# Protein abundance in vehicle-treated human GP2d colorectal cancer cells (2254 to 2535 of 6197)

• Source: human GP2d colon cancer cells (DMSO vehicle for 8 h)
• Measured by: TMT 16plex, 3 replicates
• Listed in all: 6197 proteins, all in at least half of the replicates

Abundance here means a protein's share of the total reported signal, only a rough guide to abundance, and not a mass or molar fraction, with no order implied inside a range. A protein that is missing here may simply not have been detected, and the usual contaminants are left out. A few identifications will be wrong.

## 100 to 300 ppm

• AMPD2
• ARAP1
• ARHGAP18
• ARHGEF16
• ARL2
• ATP5F1D
• CDK2
• CEP43
• COG1
• COG5
• COPG2
• COPS2
• COX5B
• COX6B1
• CPSF3
• CPT1A
• DHRS7B
• DMAP1
• EIF2B2
• ENDOD1
• ERCC2
• FAM136A
• FKBP3
• GDA
• GGA1
• GMFB
• HDHD2
• HECTD3
• HSD17B7
• HTATIP2
• ITSN2
• KIF20A
• KRI1
• LNPK
• LRRC47
• LSM14A
• MBOAT7
• MMAB
• MRPL47
• NDUFAB1
• NPC2
• OCRL
• PARP14
• PGRMC2
• POGLUT3
• PTPN13
• PUS1
• RAD21
• RELA
• RIDA
• RRM2B
• RSBN1
• SBNO1
• SEPHS1
• SF3B6
• SH3GLB1
• SNRPG/SNRPGP15
• SRBD1
• STAT5A
• STIM1
• STK39
• TBK1
• TIGAR
• TIPRL
• TMEM109
• TRIM29
• TSNAX
• TTC19
• UPP1
• YTHDC1
• ZC3H4
• ZNF326

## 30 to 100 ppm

• AARS2
• ACBD3
• ACYP1
• AFTPH
• ALDH16A1
• ALG1
• APLP2
• APRT
• ARFGAP1
• ARFGAP3
• ARFGEF1
• ARHGAP12
• ARHGAP17
• ARHGAP32
• ARL3
• ARPIN
• ASAH1
• ATP5ME
• ATP6V0D1
• ATPAF1
• BAIAP2
• BCAT2
• BMI1/PCGF2
• CAB39L
• CAMK2G
• CANT1
• CASP3
• CBX1
• CBX2
• CCDC124
• CD81
• CDC45
• CHAMP1
• CHD1L
• CHERP
• CHMP4A
• CIP2A
• CISD2
• CLPTM1
• COG2
• COG3
• COG4
• COIL
• COPS8
• COX6C
• CSTF1
• CTBP1
• CWC27
• DBR1
• DCPS
• DENND10/DENND10P1
• DERA
• DFFA
• EGLN1
• EMC2
• EMC7
• EPHA1
• EPHX1
• EXOC4
• FAM114A2
• FAM177A1
• FCHO2
• FIP1L1
• FLAD1
• FOXK1
• GALK1
• GCDH
• GFUS
• GLB1L2
• GMPPB
• GPATCH4
• GSK3A
• HEATR3
• HECTD1
• HINT2
• HLA-C
• HMGN4
• HS2ST1
• HSP90AB4P
• IDH3G
• IPO8
• ITGA3
• JMJD6
• KDM2A
• KDSR
• KEAP1
• KIF1B
• KPNA1
• LAMTOR1
• LSM12
• LSR
• LUC7L3
• LYN
• MAD2L1
• MAK16
• MANBA
• MAPK3
• MED12
• MEPCE
• MFAP1
• MFN2
• MIEN1
• MLH1
• MOGS
• MOSPD2
• MRPL13
• MRPL19
• MRPS35
• NARS2
• NAT1
• NCOA5
• NDC1
• NDUFA11
• NDUFS6
• NDUFS8
• NHERF2
• NIF3L1
• NOB1
• NOPCHAP1
• NSD2
• NT5DC2
• NT5DC3
• NUDT9
• NUP43
• NUP58
• OCIAD2
• ODR4
• OSTF1
• PARVA
• PDK3
• PEX5
• PHPT1
• PI4K2A
• PLCG1
• POLA2
• POLR2C
• POLR3A
• PPP4C
• PRIM1
• PRKAR1A
• PRPF38B
• PYCR2
• PYM1
• QPRT
• RAB32
• RAB3D
• RAB3GAP1
• RAB3GAP2
• RBBP5
• RBM12B
• RBM19
• RNASEH2B
• RPA2
• RPE/RPEL1
• RPL37A
• RRP15
• RRP9
• RSU1
• RUFY1
• S100P
• SEL1L
• SLC44A2
• SLC4A2
• SLC67A1
• SNRNP40
• SNX4
• SNX6
• SPAG1
• SPAG7
• SRSF10
• STK10
• STRN
• SUGP1
• SUMO1
• SYNRG
• TEX10
• TFIP11
• TMA7
• TOE1
• TOM1
• TPMT
• TRAPPC4
• TRMT5
• TRNT1
• TTC4
• TTF2
• TUBA4A
• TWF2
• UBE2C
• UBE3C
• UBE4A
• UBL4A
• UBR7
• UCHL3
• UCK2
• UFSP2
• USP25
• USP48
• UTP25
• VAC14
• VAMP7
• VARS2
• VPS26B
• VPS35L
• VPS36
• WDR46
• WDR48
• WDR5
• XRCC1
• XRN1